**BLK – Tyrosine-protein kinase Blk in Homo sapiens**

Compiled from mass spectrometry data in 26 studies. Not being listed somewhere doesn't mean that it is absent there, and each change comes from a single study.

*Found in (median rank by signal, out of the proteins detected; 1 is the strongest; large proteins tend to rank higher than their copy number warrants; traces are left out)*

* iPSC-derived neural stem cells (Homo sapiens with Zika virus) [rank 360 of 1500 (1 study)]
* iPSC-derived neural stem cells [rank 570 of 1500 (1 study)]
* iPSC-derived neural stem cells (Homo sapiens with Dengue virus) [rank 610 of 1500 (1 study)]
* chronic lymphocytic leukemia cells [rank 1600 of 3800 (3 studies, 1500 to 2400)]
* B cells [rank 2000 of 4900 (2 studies, 320 to 3600)]
* testis [rank 1300 of 2000 (1 study)]
* HMy2.C1R cells [rank 2900 of 7700 (1 study)]
* Burkitt lymphoma tumor [rank 3000 of 4900 (1 study)]
* OVSAHO cells [rank 3100 of 5000 (1 study)]
* NIH:OVCAR-3 cells [rank 3200 of 4900 (1 study)]
* NALM-6 cells [rank 4200 of 8100 (1 study)]
* SEM cells [rank 4300 of 8100 (1 study)]
* tonsil [rank 3400 of 5000 (1 study)]
* Ramos cells [rank 4400 of 6600 (1 study)]
* OCI-Ly1 cells [rank 5000 of 7900 (1 study)]
* Jurkat cells [rank 5000 of 7500 (1 study)]
* K562 cells [rank 5600 of 8100 (1 study)]

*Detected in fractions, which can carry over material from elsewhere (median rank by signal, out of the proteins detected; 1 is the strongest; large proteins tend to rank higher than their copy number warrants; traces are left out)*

* BLaER1 cells, chromatin [rank 1100 of 4800 (1 study)]

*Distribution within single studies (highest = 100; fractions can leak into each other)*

* RS4;11 cells cell surface 100, BEL-1 cells cell surface 52, SEM cells cell surface 21, EBV B lymphoblastoid cells cell surface 18
* COG-LL-402h cells 100, RCH-ACV cells 76, MHH-CALL-3 cells 60, COG-LL-319h cells 53, down to HPB-ALL cells 9

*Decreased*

* EBV infection (2 days) vs uninfected, in primary B cells isolated from human peripheral blood and cultured: 1.5× (n=3)
* EBV infection (4 days) vs uninfected, in primary B cells isolated from human peripheral blood and cultured: 1.9× (n=3)
* EBV infection (7 days) vs uninfected, in primary B cells isolated from human peripheral blood and cultured: 2.3× (n=3)
* EBV infection (14 days) vs uninfected, in primary B cells isolated from human peripheral blood and cultured: 2.2× (n=3)
* EBV infection (28 days) vs uninfected, in primary B cells isolated from human peripheral blood and cultured: 2.3× (n=3)
* 24 h after induction vs uninduced, both DMSO vehicle, in chromatin fraction of human BLaER1 cells: 7.2× (n=3)
* 24 h after BCR stimulation vs before stimulation, in primary chronic lymphocytic leukemia B cells from peripheral blood of patients, cultured ex vivo: 1.6× (n=6)
* 48 h after BCR stimulation vs before stimulation, in primary chronic lymphocytic leukemia B cells from peripheral blood of patients, cultured ex vivo: 2.4× (n=6)
* 96 h after BCR stimulation vs before stimulation, in primary chronic lymphocytic leukemia B cells from peripheral blood of patients, cultured ex vivo: 3.4× (n=6)
* DOT1L inhibitor plus EZH2 inhibitor vs DMSO, in human OCI-Ly18 diffuse large B cell lymphoma cells: 1.6× (n=4)
* DOT1L inhibitor plus EZH2 inhibitor vs DMSO, in human OCI-Ly8 diffuse large B cell lymphoma cells: 1.6× (n=4)
* DOT1L inhibitor plus EZH2 inhibitor vs DMSO, in human SU-DHL-6 diffuse large B cell lymphoma cells: 1.5× (n=4)

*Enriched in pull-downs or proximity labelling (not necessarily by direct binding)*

* BLK-miniTurbo pull-down vs GFP-miniTurbo, both DMSO, in streptavidin pull-downs of miniTurbo proximity labelling in human KBM7 cells: 38× (n=3)
* probe 12 pull-down vs DMSO, in streptavidin pull-downs from human RAMOS cells labelled in cells with an alkyne probe: quantified only in acrylamide probe 12 (n=3)

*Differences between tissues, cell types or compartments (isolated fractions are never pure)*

* 30,000 g pellet vs 10,000 g pellet, in extracellular vesicles from conditioned medium of human Jurkat cells: 2× higher (n=3)
* 100,000 g pellet vs 10,000 g pellet, in extracellular vesicles from conditioned medium of human Jurkat cells: 2.4× higher (n=3)
* KURAMOCHI vs CAOV3 cells, in Homo sapiens: 11× lower (n=6)
* RS4;11 B-ALL cells vs EBV B lymphoblastoid cells, in Homo sapiens cell surface: 5.4× higher (n=3)

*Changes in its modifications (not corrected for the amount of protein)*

* S161 phosphorylation (P51451): 30 min anti-IgM stimulation vs unstimulated, both with DMSO solvent, in human BL-2 Burkitt lymphoma cells: 2.8× higher (n=2)
* T48 phosphorylation (P51451): 30 min anti-IgM stimulation vs unstimulated, both with DMSO solvent, in human BL-2 Burkitt lymphoma cells: 1.5× higher (n=2)
* T91 phosphorylation (P51451): 30 min anti-IgM stimulation vs unstimulated, both with DMSO solvent, in human BL-2 Burkitt lymphoma cells: 1.5× higher (n=2)
* Y107 tyrosine phosphorylation (P51451): CSK inhibitor (15 min) vs DMSO, in human HBL1 B-cell lymphoma cells: 3.3× higher (n=3)
* Y107 tyrosine phosphorylation (P51451): CSK inhibitor (120 min) vs DMSO, in human HBL1 B-cell lymphoma cells: 3.4× higher (n=3)
* Y187 tyrosine phosphorylation (P51451): CSK inhibitor (15 min) vs DMSO, in human HBL1 B-cell lymphoma cells: 1.7× lower (n=3)
* Y389 phosphorylation (P51451): 30 min anti-IgM stimulation vs unstimulated, both with DMSO solvent, in human BL-2 Burkitt lymphoma cells: 1.5× higher (n=2)
* Y389 tyrosine phosphorylation (P51451): CSK inhibitor (15 min) vs DMSO, in human DOHH2 B-cell lymphoma cells: 3.2× higher (n=3)
* Y389 tyrosine phosphorylation (P51451): CSK inhibitor (120 min) vs DMSO, in human DOHH2 B-cell lymphoma cells: 1.5× higher (n=3)
* Y389 tyrosine phosphorylation (P51451): CSK inhibitor (15 min) vs DMSO, in human HBL1 B-cell lymphoma cells: 1.6× higher (n=3)
* Y389 tyrosine phosphorylation (P51451): 3-IB-PP1 (120 min) vs DMSO, in human TMD8 B-cell lymphoma cells expressing analog-sensitive CSK-T266G: 1.6× lower (n=2)
* Y501 phosphotyrosine (P51451): pirtobrutinib vs DMSO in wild-type BTK cells, in human TMD8 lymphoma cells expressing BTK: 3× higher (n=2)
* Y501 phosphotyrosine (P51451): pirtobrutinib vs DMSO in BTK L528W cells, in human TMD8 lymphoma cells expressing BTK: 2× higher (n=3)